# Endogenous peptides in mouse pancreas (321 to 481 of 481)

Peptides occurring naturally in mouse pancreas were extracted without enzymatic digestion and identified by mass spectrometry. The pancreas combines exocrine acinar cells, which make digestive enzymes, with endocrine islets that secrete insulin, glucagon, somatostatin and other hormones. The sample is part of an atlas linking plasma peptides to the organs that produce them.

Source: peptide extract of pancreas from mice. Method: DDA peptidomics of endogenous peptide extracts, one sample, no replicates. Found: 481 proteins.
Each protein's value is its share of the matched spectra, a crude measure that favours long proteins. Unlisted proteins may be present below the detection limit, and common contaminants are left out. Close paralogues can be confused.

| gene | accession | name | amount (%) |
| --- | --- | --- | --- |
| Clybl | Q8R4N0 | Citramalyl-CoA lyase, mitochondrial | 0.045 |
| Lyrm2 | Q8R033 | LYR motif-containing protein 2 | 0.045 |
| Sqor | Q9R112 | Sulfide:quinone oxidoreductase, mitochondrial | 0.045 |
| Copa | Q8CIE6 | Coatomer subunit alpha | 0.045 |
| Suclg1 | Q9WUM5 | Succinate--CoA ligase [ADP/GDP-forming] subunit alpha, mitochondrial | 0.045 |
| Npm1 | Q61937 | Nucleophosmin | 0.045 |
| Mrpl52 | Q9D0Y8 | Large ribosomal subunit protein mL52 | 0.045 |
| Ighm | P01872 | Immunoglobulin heavy constant mu | 0.045 |
| Ppp1cb | P62141 | Serine/threonine-protein phosphatase PP1-beta catalytic subunit | 0.045 |
| Hspa9 | P38647 | Stress-70 protein, mitochondrial | 0.045 |
| Vcp | Q01853 | Transitional endoplasmic reticulum ATPase | 0.045 |
| Trabd | Q99JY4 | TraB domain-containing protein | 0.045 |
| Btf3 | Q64152 | Transcription factor BTF3 | 0.045 |
| Napa | Q9DB05 | Alpha-soluble NSF attachment protein | 0.045 |
| Mcpt4 | P21812 | Mast cell protease 4 | 0.045 |
| G3bp1 | P97855 | Ras GTPase-activating protein-binding protein 1 | 0.045 |
| Acaa2 | Q8BWT1 | 3-ketoacyl-CoA thiolase, mitochondrial | 0.045 |
| Rps5 | P97461 | Small ribosomal subunit protein uS7 | 0.045 |
| Hibadh | Q99L13 | 3-hydroxyisobutyrate dehydrogenase, mitochondrial | 0.045 |
| Rpl28 | P41105 | Large ribosomal subunit protein eL28 | 0.045 |
| Nucb1 | Q02819 | Nucleobindin-1 | 0.045 |
| Rpl14 | Q9CR57 | Large ribosomal subunit protein eL14 | 0.045 |
| Ywhaz | P63101 | 14-3-3 protein zeta/delta | 0.045 |
| Anxa2 | P07356 | Annexin A2 | 0.045 |
| Eef1b | O70251 | Elongation factor 1-beta | 0.045 |
| Fgb | Q8K0E8 | Fibrinogen beta chain | 0.045 |
| Copb1 | Q9JIF7 | Coatomer subunit beta | 0.045 |
| Nenf | Q9CQ45 | Neudesin | 0.045 |
| Mcfd2 | Q8K5B2 | Multiple coagulation factor deficiency protein 2 homolog | 0.045 |
| Lyrm9 | Q3UN90 | LYR motif-containing protein 9 | 0.045 |
| Selenom | Q8VHC3 | Selenoprotein M | 0.045 |
| Eef1d | P57776 | Elongation factor 1-delta | 0.045 |
| Fgf21 | Q9JJN1 | Fibroblast growth factor 21 | 0.045 |
| Ggcx | Q9QYC7 | Vitamin K-dependent gamma-carboxylase | 0.045 |
| Pkm | P52480 | Pyruvate kinase PKM | 0.045 |
| St13 | Q99L47 | Hsc70-interacting protein | 0.045 |
| Maob | Q8BW75 | Amine oxidase [flavin-containing] B | 0.045 |
| Ttr | P07309 | Transthyretin | 0.045 |
| Ppp3ca | P63328 | Protein phosphatase 3 catalytic subunit alpha | 0.045 |
| Col6a1 | Q04857 | Collagen alpha-1(VI) chain | 0.045 |
| Atp5me | Q06185 | ATP synthase F(0) complex subunit e, mitochondrial | 0.045 |
| Acy1 | Q99JW2 | Aminoacylase-1 | 0.045 |
| Ensa | P60840 | Alpha-endosulfine | 0.045 |
| Ndufb1 | P0DN34 | NADH dehydrogenase [ubiquinone] 1 beta subcomplex subunit 1 | 0.045 |
| Eif3a | P23116 | Eukaryotic translation initiation factor 3 subunit A | 0.045 |
| Pgam1 | Q9DBJ1 | Phosphoglycerate mutase 1 | 0.045 |
| Rpl3 | P27659 | Large ribosomal subunit protein uL3 | 0.045 |
| Naa15 | Q80UM3 | N-alpha-acetyltransferase 15, NatA auxiliary subunit | 0.045 |
| Cr1l | Q64735 | Complement component receptor 1-like protein | 0.045 |
| Mmut | P16332 | Methylmalonyl-CoA mutase, mitochondrial | 0.045 |
| Chchd2 | Q9D1L0 | Coiled-coil-helix-coiled-coil-helix domain-containing protein 2 | 0.045 |
| Myh9 | Q8VDD5 | Myosin-9 | 0.045 |
| Ndufs7 | Q9DC70 | NADH dehydrogenase [ubiquinone] iron-sulfur protein 7, mitochondrial | 0.045 |
| Ykt6 | Q9CQW1 | Synaptobrevin homolog YKT6 | 0.045 |
| Tmsb15l | Q8C0W0 | Thymosin beta 15b like | 0.045 |
| Napg | Q9CWZ7 | Gamma-soluble NSF attachment protein | 0.045 |
| Got2 | P05202 | Aspartate aminotransferase, mitochondrial | 0.045 |
| Zg16 | Q8K0C5 | Zymogen granule membrane protein 16 | 0.045 |
| Kpna3 | O35344 | Importin subunit alpha-4 | 0.045 |
| Tpd52l2 | Q9CYZ2 | Tumor protein D54 | 0.045 |
| Scpep1 | Q920A5 | Retinoid-inducible serine carboxypeptidase | 0.045 |
| Col5a2 | Q3U962 | Collagen alpha-2(V) chain | 0.045 |
| Gng5 | Q80SZ7 | Guanine nucleotide-binding protein G(I)/G(S)/G(O) subunit gamma-5 | 0.045 |
| Sdhaf4 | Q8BTE0 | Succinate dehydrogenase assembly factor 4, mitochondrial | 0.045 |
| Atp5mk | Q78IK2 | ATP synthase F(0) complex subunit k, mitochondrial | 0.045 |
| Fkbp3 | Q62446 | Peptidyl-prolyl cis-trans isomerase FKBP3 | 0.045 |
| Gls | D3Z7P3 | Glutaminase kidney isoform, mitochondrial | 0.045 |
| Apoa1 | Q00623 | Apolipoprotein A-I | 0.045 |
| H2ac20 | Q64523 | Histone H2A type 2-C | 0.045 |
| Prdx1 | P35700 | Peroxiredoxin-1 | 0.045 |
| Tmem14c | Q9CQN6 | Transmembrane protein 14C | 0.045 |
| Bin1 | O08539 | Myc box-dependent-interacting protein 1 | 0.045 |
| Uqcrq | Q9CQ69 | Cytochrome b-c1 complex subunit 8 | 0.045 |
| Srprb | P47758 | Signal recognition particle receptor subunit beta | 0.034 |
| Reg2 | Q08731 | Lithostathine-2 | 0.034 |
| Psat1 | Q99K85 | Phosphoserine aminotransferase | 0.034 |
| Trip11 | B2RY51 | Thyroid hormone receptor interactor 11 | 0.034 |
| Muc1 | Q02496 | Mucin-1 | 0.034 |
| Mtpn | P62774 | Myotrophin | 0.034 |
| Eif4ebp1 | Q60876 | Eukaryotic translation initiation factor 4E-binding protein 1 | 0.034 |
| Slc25a51 | Q5HZI9 | Mitochondrial nicotinamide adenine dinucleotide transporter SLC25A51 | 0.034 |
| Tomm40 | Q9QYA2 | Mitochondrial import receptor subunit TOM40 homolog | 0.034 |
| Mthfs | Q9D110 | 5-formyltetrahydrofolate cyclo-ligase | 0.034 |
| Mcee | Q9D1I5 | Methylmalonyl-CoA epimerase, mitochondrial | 0.034 |
| B2m | P01887 | Beta-2-microglobulin | 0.034 |
| Clta | O08585 | Clathrin light chain A | 0.034 |
| Krtcap2 | Q5RL79 | Dolichyl-diphosphooligosaccharide--protein glycosyltransferase subunit KCP2 | 0.034 |
| Chmp2b | Q8BJF9 | Charged multivesicular body protein 2b | 0.034 |
| Eif3j1 | Q3UGC7 | Eukaryotic translation initiation factor 3 subunit J-A | 0.034 |
| Banf1 | O54962 | Barrier-to-autointegration factor | 0.034 |
| Cdh2 | P15116 | Cadherin-2 | 0.034 |
| Eif3f | Q9DCH4 | Eukaryotic translation initiation factor 3 subunit F | 0.034 |
| Rplp1 | P47955 | Large ribosomal subunit protein P1 | 0.034 |
| Yars1 | Q91WQ3 | Tyrosine--tRNA ligase, cytoplasmic | 0.034 |
| Bcap31 | Q61335 | B-cell receptor-associated protein 31 | 0.034 |
| Phgdh | Q61753 | D-3-phosphoglycerate dehydrogenase | 0.034 |
| Rpl35a | O55142 | Large ribosomal subunit protein eL33 | 0.034 |
| Sec23ip | Q6NZC7 | SEC23-interacting protein | 0.034 |
| Gfus | P23591 | GDP-L-fucose synthase | 0.034 |
| Arhgap17 | Q3UIA2 | Rho GTPase-activating protein 17 | 0.034 |
| Hsp90aa1 | P07901 | Heat shock protein HSP 90-alpha | 0.034 |
| Hspb1 | P14602 | Heat shock protein beta-1 | 0.034 |
| Eif5 | P59325 | Eukaryotic translation initiation factor 5 | 0.034 |
| H1-5 | P43276 | Histone H1.5 | 0.034 |
| Adam10 | O35598 | Disintegrin and metalloproteinase domain-containing protein 10 | 0.034 |
| Rpl34 | Q9D1R9 | Large ribosomal subunit protein eL34 | 0.034 |
| Ywhae | P62259 | 14-3-3 protein epsilon | 0.034 |
| Rps14 | P62264 | Small ribosomal subunit protein uS11 | 0.034 |
| Coq9 | Q8K1Z0 | Ubiquinone biosynthesis protein COQ9, mitochondrial | 0.034 |
| Etfrf1 | Q91V16 | Electron transfer flavoprotein regulatory factor 1 | 0.034 |
| Kgd4 | Q9CQX8 | Alpha-ketoglutarate dehydrogenase component 4 | 0.034 |
| Rpl4 | Q9D8E6 | Large ribosomal subunit protein uL4 | 0.034 |
| Acads | Q07417 | Short-chain specific acyl-CoA dehydrogenase, mitochondrial | 0.034 |
| Csde1 | Q91W50 | Cold shock domain-containing protein E1 | 0.034 |
| Ndufa6 | Q9CQZ5 | NADH dehydrogenase [ubiquinone] 1 alpha subcomplex subunit 6 | 0.034 |
| Rpl9 | P51410 | Large ribosomal subunit protein uL6 | 0.034 |
| Gpi | P06745 | Glucose-6-phosphate isomerase | 0.034 |
| Smpdl3a | P70158 | Cyclic GMP-AMP phosphodiesterase SMPDL3A | 0.034 |
| Samm50 | Q8BGH2 | Sorting and assembly machinery component 50 homolog | 0.034 |
| Gcdh | Q60759 | Glutaryl-CoA dehydrogenase, mitochondrial | 0.034 |
| Iqgap1 | Q9JKF1 | Ras GTPase-activating-like protein IQGAP1 | 0.034 |
| Cycs | P62897 | Cytochrome c, somatic | 0.034 |
| Cox5b | P19536 | Cytochrome c oxidase subunit 5B, mitochondrial | 0.034 |
| Mapk1ip1l | Q8BH93 | MAPK-interacting and spindle-stabilizing protein-like | 0.034 |
| Hmgn1 | P18608 | Non-histone chromosomal protein HMG-14 | 0.034 |
| Scg5 | P12961 | Neuroendocrine protein 7B2 | 0.034 |
| Pabpc1 | P29341 | Polyadenylate-binding protein 1 | 0.034 |
| F2 | P19221 | Prothrombin | 0.034 |
| Capns1 | O88456 | Calpain small subunit 1 | 0.034 |
| Clpp | O88696 | ATP-dependent Clp protease proteolytic subunit, mitochondrial | 0.034 |
| Sec31a | Q3UPL0 | Protein transport protein Sec31A | 0.034 |
| Glud1 | P26443 | Glutamate dehydrogenase 1, mitochondrial | 0.034 |
| Rab6a | P35279 | Ras-related protein Rab-6A | 0.034 |
| Ndufb6 | Q3UIU2 | NADH dehydrogenase [ubiquinone] 1 beta subcomplex subunit 6 | 0.034 |
| Msrb1 | Q9JLC3 | Methionine-R-sulfoxide reductase B1 | 0.034 |
| Rps6 | P62754 | Small ribosomal subunit protein eS6 | 0.034 |
| Akr1b1 | P45376 | Aldo-keto reductase family 1 member B1 | 0.034 |
| Hnrnpf | Q9Z2X1 | Heterogeneous nuclear ribonucleoprotein F | 0.034 |
| Fth1 | P09528 | Ferritin heavy chain | 0.034 |
| Pura | P42669 | Transcriptional activator protein Pur-alpha | 0.034 |
| Wars1 | P32921 | Tryptophan--tRNA ligase, cytoplasmic | 0.034 |
| Aldh7a1 | Q9DBF1 | Alpha-aminoadipic semialdehyde dehydrogenase | 0.034 |
| Plin3 | Q9DBG5 | Perilipin-3 | 0.034 |
| Mecr | Q9DCS3 | Enoyl-[acyl-carrier-protein] reductase, mitochondrial | 0.034 |
| Tomm7 | Q9D173 | Mitochondrial import receptor subunit TOM7 homolog | 0.034 |
| Jpt1 | P97825 | Jupiter microtubule associated homolog 1 | 0.034 |
| Psmd6 | Q99JI4 | 26S proteasome non-ATPase regulatory subunit 6 | 0.034 |
| Uqcrfs1 | Q9CR68 | Cytochrome b-c1 complex subunit Rieske, mitochondrial | 0.034 |
| Atp5pb | Q9CQQ7 | ATP synthase peripheral stalk subunit b, mitochondrial | 0.034 |
| Naxd | Q9CZ42 | ATP-dependent (S)-NAD(P)H-hydrate dehydratase | 0.034 |
| Lgalsl | Q8VED9 | Galectin-related protein | 0.034 |
| Psmd7 | P26516 | 26S proteasome non-ATPase regulatory subunit 7 | 0.034 |
| Hmgb1 | P63158 | High mobility group protein B1 | 0.034 |
| Cplx2 | P84086 | Complexin-2 | 0.034 |
| Rpl27a | P14115 | Large ribosomal subunit protein uL15 | 0.034 |
| Chchd10 | Q7TNL9 | Coiled-coil-helix-coiled-coil-helix domain containing 10 | 0.034 |
| Tmem242 | Q8VCR3 | Transmembrane protein 242 | 0.034 |
| Gstz1 | Q9WVL0 | Maleylacetoacetate isomerase | 0.034 |
| H2az1 | P0C0S6 | Histone H2A.Z | 0.034 |
| H1-4 | P43274 | Histone H1.4 | 0.034 |
| Bhlha15 | Q9QYC3 | Class A basic helix-loop-helix protein 15 | 0.034 |